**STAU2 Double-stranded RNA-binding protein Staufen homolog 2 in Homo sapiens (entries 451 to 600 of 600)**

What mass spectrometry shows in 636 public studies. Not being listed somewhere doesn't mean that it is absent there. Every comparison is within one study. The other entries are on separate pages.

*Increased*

- primary B cells isolated from human peripheral blood and cultured; EBV infection (7 days) vs uninfected: 2.7-fold (n=3)
- primary B cells isolated from human peripheral blood and cultured; EBV infection (14 days) vs uninfected: 2.9-fold (n=3)
- primary B cells isolated from human peripheral blood and cultured; EBV infection (28 days) vs uninfected: 3.1-fold (n=3)
- primary normal human bronchial epithelial cells (NHBE) grown in culture; SARS-CoV-2 infection vs mock, both vehicle-treated: 1.5-fold (n=6)
- human BT-549 breast cancer cells vs human MCF-10A breast epithelial cells; BT-549 triple-negative breast cancer cells vs non-tumorigenic MCF-10A cells: 2.6-fold (n=9)
- human pluripotent stem cell-derived cardiac organoids (DM-matured) with corrected DSP gene; INCB054329 vs vehicle in DSP-corrected organoids: 1.7-fold (n=4)
- colorectal carcinoma tissue vs colorectal adenoma tissue; colorectal cancer vs adenoma: 1.6-fold (n=30)
- human neural stem cells differentiated in culture for 14 days vs human neural stem cells in culture; 14 days of differentiation (PBS) vs undifferentiated: 1.6-fold (n=3)
- human EW-7 Ewing sarcoma cells with doxycycline-inducible EWSR1-FLI1 shRNA; doxycycline-induced EWSR1-FLI1 knockdown vs untreated: 1.5-fold (n=3)
- urea-soluble insoluble fraction of human HEK293 cells transfected with huntingtin exon 1 constructs; Httex1 72Q vs Httex1 16Q: 6.2-fold (n=3)
- urea-soluble insoluble fraction of human HEK293 cells transfected with huntingtin exon 1 constructs; Httex1 72Q-GFP vs GFP alone: 9.5-fold (n=3)
- small extracellular vesicles from the supernatant of human iPSC-derived astrocytes; JC polyomavirus infection (day 14) vs mock infection: 2.6-fold (n=4)
- small extracellular vesicles from the supernatant of human iPSC-derived astrocytes; JC polyomavirus infection (day 21) vs mock infection: 3.6-fold (n=4)
- small extracellular vesicles from the supernatant of human iPSC-derived astrocytes; JC polyomavirus infection (day 28) vs mock infection: 3-fold (n=4)
- human iPSC-derived cardiomyocytes; day 60 vs day 5 of maturation, wild type: quantified only in WT day 60 flat (n=3)
- human KGN granulosa tumor cells; PUM2 siRNA vs non-targeting siRNA: 1.5-fold (n=3)
- immortalized human KM155C25 skeletal muscle satellite cells; differentiation day 4 (96 h) vs proliferating myoblasts (day -1): 1.4-fold (n=3)
- liver tissue from patients with hepatocellular carcinoma; hepatocellular carcinoma tumor vs adjacent non-tumor tissue: 3.4-fold (n=124)
- human LNCaP prostate cancer cells vs human RWPE-1 benign prostate epithelial cells; LNCaP prostate cancer cells vs benign RWPE-1 cells, both in MEM: 1.5-fold (n=3)
- human LUHMES cells differentiated towards neurons in culture; day 15 of differentiation vs day 0, wild type: 2-fold (n=3)
- human MCF7 breast cancer cells; long-term estrogen-deprived (LTED) vs parental, both serum-starved and unstimulated: 1.7-fold (n=3)
- human MCF7 breast cancer cells; long-term estrogen-deprived (LTED) cells in their own estrogen-free medium vs parental cells in normal medium: 1.6-fold (n=3)
- human MCF7 breast cancer cells; long-term estrogen deprivation vs parental regular medium: 1.5-fold (n=3)
- human MO3.13 oligodendroglial cell line; PMA (96 h) vs untreated: 1.7-fold (n=3)
- mitochondria isolated from human MOLM-13 Cas9-expressing leukemia cells; COX4I1 sgRNA vs control sgRNA: 1.3-fold (n=3)
- primary human myotubes differentiated in culture from skeletal muscle myoblasts in serum-free medium; day 10 vs day 1 of differentiation, with IGF1: 1.6-fold (n=4)
- human NB1 neuroblastoma cells; ALKAL2 with lorlatinib vs ALKAL2 alone, 24 h: 1.3-fold (n=2)
- human PC3 prostate cancer cells vs human RWPE-1 benign prostate epithelial cells; PC3 prostate cancer cells vs benign RWPE-1 cells, both in MEM: 2.1-fold (n=3)
- human ReNcell neural stem cells differentiated into neurons; day 3 vs day 0 of neuronal induction, 2D culture: 1.4-fold (n=2)
- human ReNcell neural stem cells differentiated into neurons; day 8 vs day 0 of neuronal induction, 2D culture: 1.3-fold (n=2)
- human ReNcell neural stem cells differentiated into neurons; day 3 vs day 0 of neuronal induction, 3D culture: 1.3-fold (n=2)
- human ReNcell neural stem cells differentiated into neurons; day 8 vs day 0 of neuronal induction, 3D culture: 1.3-fold (n=2)
- human induced pluripotent stem cell-derived retinal pigment epithelium monolayers; 48 h after enzymatic dissociation vs undissociated monolayer: 1.4-fold (n=3)
- human SH-SY5Y neuroblastoma cells; differentiated vs undifferentiated, wild type: 1.6-fold (n=3)
- human naive pluripotent stem cells differentiated in 2D culture toward trophectoderm; 2% DMSO vs N2B27 medium without DMSO: 1.7-fold
- primary human umbilical vein endothelial cells (HUVEC); 1 mM glyoxal (48 h) vs untreated: 1.5-fold (n=4)

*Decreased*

- human A549 cells; NS1 G184R vs NS1 G184 virus (F103/M106 background): 2-fold (n=6)
- human A549-ACE2 cells; SARS-CoV-2 infection (24 h) vs uninfected: 1.4-fold (n=2)
- brain organoids derived from human induced pluripotent stem cells; prototypic OROV BeAn infection vs mock: 2.3-fold (n=3)
- brain organoids derived from human induced pluripotent stem cells; novel reassortant OROV infection vs mock: 2.1-fold (n=3)
- human Calu-3 lung adenocarcinoma cells; ancestral SARS-CoV-2 (7 days) vs not infected: 1.3-fold (n=3)
- human Calu-3 lung adenocarcinoma cells; alpha variant SARS-CoV-2 (7 days) vs not infected: 1.5-fold (n=3)
- 10-week cortical organoids differentiated from human induced pluripotent stem cells vs human induced pluripotent stem cells (UCLiOO017-A-1 line); cortical organoids (BrainPhys medium) vs undifferentiated iPSCs: 1.9-fold (n=3)
- cultured human cells (FamB set); Torin plus ATR inhibitor vs Torin alone: 1.3-fold (n=4)
- cultured human cells; FBL knockdown vs scrambled control, 96 h: 1.5-fold (n=3)
- embryoid bodies differentiated from human HS980 embryonic stem cells vs human HS980 embryonic stem cells; embryoid body differentiation vs undifferentiated stem cells: 1.3-fold (n=3)
- FACS-sorted erythroid cells from in vitro differentiation of human CD34+ hematopoietic stem and progenitor cells; orthochromatic stage vs polychromatophilic stage: 2.3-fold (n=4)
- human EW-22 Ewing sarcoma cells with doxycycline-inducible EWSR1-FLI1 shRNA; doxycycline-induced EWSR1-FLI1 knockdown vs untreated: 1.7-fold (n=3)
- human HCC827 lung adenocarcinoma cells; gefitinib-resistant HCC827/GR vs parental HCC827: 2.3-fold (n=3)
- human HEK293 wild-type cells; hypoxia (1% O2, 1 week) vs normoxia (21% O2): 1.7-fold (n=3)
- human HEK293T cells; cysteine-free medium vs complete medium (24 h): 1.7-fold (n=4)
- human HEK293T cells; MG132 vs DMSO in cysteine-free medium: 1.5-fold (n=4)
- human HFFF-TERT telomerase-immortalised foreskin fibroblasts; MVA infection with cytosine arabinoside (18 h) vs mock-infected: 1.4-fold (n=2)
- H9 human embryonic stem cells differentiating into induced neurons by NGN2 induction; day 1 vs day 0 of neuronal differentiation: 1.4-fold (n=2)
- H9 human embryonic stem cells differentiating into induced neurons by NGN2 induction; day 2 vs day 0 of neuronal differentiation: 1.6-fold (n=2)
- H9 human embryonic stem cells differentiating into induced neurons by NGN2 induction; day 4 vs day 0 of neuronal differentiation: 1.3-fold (n=2)
- human iPSC-derived cardiomyocytes; day 60 vs day 5 of maturation, cTnC D65A mutant: 4.9-fold (n=3)
- human induced pluripotent stem cells differentiated into keratinocytes in culture; day 17 of differentiation vs day 0: 1.8-fold (n=5)
- human iPSC-derived (KOLF2.1J) neurons differentiated for 21 days; HSV-1 (MOI 0.1, 5 days) vs mock infection: 1.6-fold (n=3)
- human Ff-I01 iPSCs differentiated into hepatocyte-like cells in 2D culture; day 17 of differentiation vs day 0 iPSCs: 2.4-fold (n=2)
- human Ff-I01 iPSCs differentiated into hepatocyte-like cells in 2D culture; day 21 of differentiation vs day 0 iPSCs: 2.4-fold (n=3)
- human MCF7 breast cancer cells; STARD7 shRNA knockdown vs control shRNA: 2.4-fold (n=3)
- human MM.1S multiple myeloma cells; E14 (1 µM, 18 h) vs DMSO: 1.5-fold (n=4)
- human MOLM-14 acute myeloid leukemia cells; 100 nM crenolanib vs DMSO control: 1.3-fold (n=3)
- extracellular vesicles secreted by human MOLM-14 acute myeloid leukemia cells; 100 nM crenolanib vs DMSO control: 1.3-fold (n=3)
- in vitro polarized macrophages derived from blood monocytes of healthy donors; M1 polarization (LPS + IFN-gamma) vs M2 polarization (IL-4 + IL-13): quantified only in M2 macrophages (n=3)
- human NCI-H1944 lung adenocarcinoma cells; IFN-γ (48 h) vs no IFN-γ, both with negative control siRNA: 1.4-fold (n=3)
- pancreatic cells differentiated in vitro from human embryonic stem cell line HUES8; day 59 duct-like organoids vs day 13 pancreatic progenitors: 1.9-fold (n=3)
- human POE Ewing sarcoma cells with doxycycline-inducible EWSR1-FLI1 shRNA; doxycycline-induced EWSR1-FLI1 knockdown vs untreated: 1.8-fold (n=3)
- human RH-1 Ewing sarcoma cells with doxycycline-inducible EWSR1-FLI1 shRNA; doxycycline-induced EWSR1-FLI1 knockdown vs untreated: 1.5-fold (n=3)
- human SEM B-cell acute lymphoblastic leukemia cells carrying an auxin-inducible degron on CTCF; CTCF degradation by IAA (24 h) vs untreated: 1.4-fold (n=3)
- human SEM B-cell acute lymphoblastic leukemia cells carrying an auxin-inducible degron on CTCF; CTCF degradation by IAA (48 h) vs untreated: 1.5-fold (n=3)
- human SH-SY5Y neuroblastoma cells; heterozygous USP7 knockout vs wild type, differentiated: 1.7-fold (n=3)
- human SKBR3 cells; 10-fold excess cysteine vs complete medium (24 h): 1.8-fold (n=3)
- human SW1222 colorectal cancer cells; hypoxia vs normoxia, both at pH 6.4: 1.7-fold (n=3)
- human SW1222 colorectal cancer cells; acidic pH 6.4 vs pH 7.4, both in hypoxia: 1.6-fold (n=3)
- in vitro stimulated primary human T cells; chronic vs acute stimulation at day 6: 1.9-fold (n=3)
- PMA-differentiated human THP-1 macrophages vs human THP-1 cells; PMA-differentiated M0 macrophages vs undifferentiated THP-1 monocytes: 2.7-fold (n=3)
- XRNAX interphase extracts from KSHV-infected human TREx-BCBL1-RTA cells; lytic reactivation vs latent, both UV-crosslinked: 4.1-fold (n=2)
- human WERI-RB1 retinoblastoma cells; etoposide-resistant WERI-ETOR vs parental WERI-RB1: 1.8-fold (n=5)
- human WI-38 fibroblast cells; aging vs control: 1.6-fold

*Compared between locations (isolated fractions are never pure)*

- Homo sapiens A549 cells; late vs early endosomes, infected without amphotericin B: 2.1-fold lower (n=3)
- microdissected layers of human developing neocortex; cortical plate vs ventricular zone: 2.1-fold higher (n=4, technical repeats)
- Homo sapiens; fibroblasts vs iPSCs: 1.5-fold lower (n=3)
- Homo sapiens; HCT116 vs HCT15 cells, both with BSA vehicle: 1.6-fold lower (n=6)
- human HEK293T cells expressing cleavable epitope-tagged REEP5; microsomes vs cell lysate: 2.7-fold higher (n=3)
- human HEK293T cells expressing cleavable epitope-tagged SEC61b; microsomes vs cell lysate: 2.5-fold higher (n=3)
- Homo sapiens; HepG2 cells vs PH5CH hepatocytes: 2-fold lower (n=3)
- Homo sapiens; HLE cells vs PH5CH hepatocytes: 1.8-fold lower (n=3)
- Homo sapiens; hiPS cells vs HEK293 cells, both carrying inducible KRAB-dCas9: 4.1-fold higher (n=3)
- Homo sapiens iPSC-derived cortical neurons; neurites vs somata, wild-type ZNF804A: 1.8-fold lower (n=5)
- extracellular vesicles from conditioned medium of human Jurkat cells; 100,000 g pellet vs 10,000 g pellet: 2.9-fold lower (n=3)
- Homo sapiens; hSYN1::dTomato+ neurons vs SOX2::EGFP+ progenitors at day 40: 1.6-fold higher (n=3)
- Homo sapiens; hSYN1::dTomato+ neurons vs SOX2::EGFP+ progenitors at day 60: 1.5-fold higher (n=3)
- Homo sapiens; hSYN1::dTomato+ neurons vs SOX2::EGFP+ progenitors at day 90: 1.3-fold higher (n=3)
- Homo sapiens; RKO cells vs iPSCs: 1.5-fold lower (n=3)

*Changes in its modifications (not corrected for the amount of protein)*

- S196 phosphorylation (G5EA18): human RPE-1 retinal pigment epithelial cells; kinase-dead DYRK1A(K188R)-SFB vs wild-type DYRK1A-SFB overexpression: 1.4-fold higher (n=4)
- S220 phosphorylation (G5EA18): human RPE-1 retinal pigment epithelial cells; kinase-dead DYRK1A(K188R)-SFB vs wild-type DYRK1A-SFB overexpression: 1.7-fold higher (n=4)
- S272 phosphorylation (G5EA18): human RPE-1 retinal pigment epithelial cells; DYRK1A(WT)-SFB overexpression vs parental: 1.6-fold higher (n=4)
- S272 phosphorylation (G5EA18): human RPE-1 retinal pigment epithelial cells; kinase-dead DYRK1A(K188R)-SFB vs wild-type DYRK1A-SFB overexpression: 1.4-fold lower (n=4)
- S395 phosphorylation (Q9NUL3): human PANC-1 pancreatic carcinoma cells; vvDD-IL2 vaccinia virus infection vs mock: 3.2-fold higher (n=4)
- S416 phosphorylation (Q9NUL3): human cardiac myocytes (HCM) in culture; 10% serum (10 min) vs untreated: 2.5-fold higher (n=4)
- S416 phosphorylation (Q9NUL3): human retinal pigment epithelial cells; USP7 inhibitor (4 h) vs untreated: 1.7-fold higher (n=2)
- S416 phosphorylation (Q9NUL3): human retinal pigment epithelial cells; okadaic acid vs untreated: 1.4-fold higher (n=3)
- S416 phosphorylation (Q9NUL3): human RPE1 epithelial cells; DYRK1B-SFB overexpression (doxycycline, 36 h) vs DYRK1B control line: 1.4-fold higher (n=2)
- S440 phosphorylation (Q9NUL3): human BL-2 Burkitt lymphoma cells; 30 min anti-IgM stimulation vs unstimulated, both with DMSO solvent: 1.8-fold higher (n=2)
- S440 phosphorylation (Q9NUL3): human BT-474 cells; 10% serum (10 min) vs untreated: 2-fold higher (n=4)
- S440 phosphorylation (Q9NUL3): human cardiac myocytes (HCM) in culture; 10% serum (10 min) vs untreated: 3.4-fold higher (n=4)
- S440 phosphorylation (Q9NUL3): human D425 medulloblastoma cells; bFGF (50 ng/ml, 5 min) vs PBS, both with DMSO pretreatment: 2.2-fold higher (n=3)
- S440 phosphorylation (Q9NUL3): human D425 medulloblastoma cells; bFGF (50 ng/ml, 5 min) vs PBS, both with Prostetin pretreatment: 2.3-fold higher (n=3)
- S440 phosphorylation (Q9NUL3): human DLD-1 cells; 10% serum (10 min) vs untreated: 2.7-fold higher (n=4)
- S440 phosphorylation (Q9NUL3): human HaCaT cells; 10% serum (10 min) vs untreated: 2.2-fold higher (n=4)
- S440 phosphorylation (Q9NUL3): human HepG2 cells; 10% serum (10 min) vs untreated: 2.9-fold higher (n=4)
- S440 phosphorylation (Q9NUL3): human Jurkat T cells; activation for 15 min vs unstimulated: 1.8-fold higher (n=3)
- S440 phosphorylation (Q9NUL3): human Jurkat T cells; activation for 6 h vs unstimulated: 1.6-fold higher (n=3)
- S440 phosphorylation (Q9NUL3): human MIA PaCa-2 pancreatic cancer cells; MRTX1257 (24 h) vs DMSO: 1.9-fold lower (n=4)
- S440 phosphorylation (Q9NUL3): human ML-1 cells; 10% serum (10 min) vs untreated: 5.3-fold higher (n=4)
- S440 phosphorylation (Q9NUL3): human retinal pigment epithelial cells; USP7 inhibitor (2 h) vs untreated: 1.4-fold higher (n=3)
- S440 phosphorylation (Q9NUL3): human retinal pigment epithelial cells; USP7 inhibitor (4 h) vs untreated: 1.5-fold higher (n=2)
- S440 phosphorylation (Q9NUL3): human retinal pigment epithelial cells; okadaic acid vs untreated: 2.3-fold higher (n=3)
- S440 phosphorylation (Q9NUL3): human RPE1 epithelial cells; DYRK1B-SFB overexpression (doxycycline, 36 h) vs DYRK1B control line: 1.4-fold lower (n=2)
- S440 phosphorylation (Q9NUL3): human pluripotent stem cells differentiating into cerebral organoids; 4 days vs 0 min of differentiation: 1.4-fold lower (n=4)
- S440 phosphorylation (Q9NUL3): human pluripotent stem cells differentiating into cerebral organoids; 8 days vs 0 min of differentiation: 1.3-fold lower (n=4)
- S440 phosphorylation (Q9NUL3): human SW-480 colorectal adenocarcinoma cells; LB-100 (4 µM, 12 h) vs untreated: 2.6-fold higher (n=4)
- S440 phosphorylation (Q9NUL3): human SW837 colorectal cancer cells; MRTX1257 (24 h) vs DMSO: 1.5-fold lower (n=4)
- S440 phosphorylation (Q9NUL3): human WM239a melanoma cells stably expressing BRAF V600E; trametinib (1 µM, 2 h) vs DMSO: 3-fold lower (n=4)
- S486 phosphorylation (Q9NUL3): human BT-474 cells; 10% serum (10 min) vs untreated: 240-fold lower (n=4)
- S486 phosphorylation (Q9NUL3): human cardiac myocytes (HCM) in culture; 10% serum (10 min) vs untreated: 5.1-fold lower (n=4)
- S486 phosphorylation (Q9NUL3): human DLD-1 cells; 10% serum (10 min) vs untreated: 2.5-fold lower (n=4)
- S486 phosphorylation (Q9NUL3): human HaCaT cells; 10% serum (10 min) vs untreated: 4.9-fold lower (n=4)
- S486 phosphorylation (Q9NUL3): human MIA PaCa-2 cells; 10% serum (10 min) vs untreated: 29-fold lower (n=4)
- S486 phosphorylation (Q9NUL3): human ML-1 cells; 10% serum (10 min) vs untreated: 2.8-fold lower (n=4)
- S486 phosphorylation (Q9NUL3): human RPE1 epithelial cells; DYRK1B-SFB overexpression (doxycycline, 36 h) vs DYRK1B control line: 1.6-fold higher (n=2)
- S492 phosphorylation (Q9NUL3): human BL-2 Burkitt lymphoma cells; 30 min anti-IgM stimulation vs unstimulated, both with DMSO solvent: 1.7-fold higher (n=2)
- S492 phosphorylation (Q9NUL3): human ML-1 cells; 10% serum (10 min) vs untreated: 1.7-fold higher (n=4)
- S492 phosphorylation (Q9NUL3): human OVCAR5 ovarian cancer cells; cisplatin for 24 h vs untreated, V5 control cells: 1.7-fold higher (n=4)
- S492 phosphorylation (Q9NUL3): human OVCAR5 ovarian cancer cells; cisplatin for 24 h vs untreated, V5-CT45 cells: 2.1-fold higher (n=4)
- S492 phosphorylation (Q9NUL3): human RPE1 epithelial cells; DYRK1B-SFB overexpression (doxycycline, 36 h) vs DYRK1B control line: 1.4-fold lower (n=2)
- S492 phosphorylation (Q9NUL3): human U251 glioblastoma cells; 10 µM L41 (72 h) vs untreated: 4.3-fold higher (n=4)
- T408 phosphorylation (Q9NUL3): human A549 cells; HBSS starvation (1 h) vs fed DMEM: 2.2-fold lower (n=6)
- T408 phosphorylation (Q9NUL3): human BL-2 Burkitt lymphoma cells; 30 min anti-IgM stimulation vs unstimulated, both with DMSO solvent: 1.8-fold lower (n=2)
- T408 phosphorylation (Q9NUL3): human PANC-1 pancreatic carcinoma cells; vvDD-IL2 vaccinia virus infection vs mock: 1.3-fold lower (n=4)
- T408 phosphorylation (Q9NUL3): human pluripotent stem cells differentiating into cerebral organoids; 8 days vs 0 min of differentiation: 1.4-fold lower (n=4)
- T488 phosphorylation (Q9NUL3): human BL-2 Burkitt lymphoma cells; 30 min anti-IgM stimulation vs unstimulated, both with DMSO solvent: 1.5-fold higher (n=2)
- T488 phosphorylation (Q9NUL3): human ML-1 cells; 10% serum (10 min) vs untreated: 1.7-fold higher (n=4)
- T488 phosphorylation (Q9NUL3): human U251 glioblastoma cells; 10 µM L41 (72 h) vs untreated: 4.3-fold higher (n=4)
- T488 and/or S492 phosphorylation (Q9NUL3): human foreskin fibroblast HFF-1 cells; monkeypox virus infection (24 h) vs mock: 1.9-fold higher (n=5)
- T488 and/or S492 phosphorylation (Q9NUL3): human retinal pigment epithelial cells; okadaic acid vs untreated: 2.2-fold higher (n=3)
- Y502 phosphotyrosine (Q9NUL3): human TMD8 lymphoma cells expressing BTK; pirtobrutinib vs DMSO in wild-type BTK cells: 2.1-fold lower (n=2)
- Y502 phosphotyrosine (Q9NUL3): human TMD8 lymphoma cells expressing BTK; pirtobrutinib vs DMSO in BTK L528W cells: 1.5-fold lower (n=3)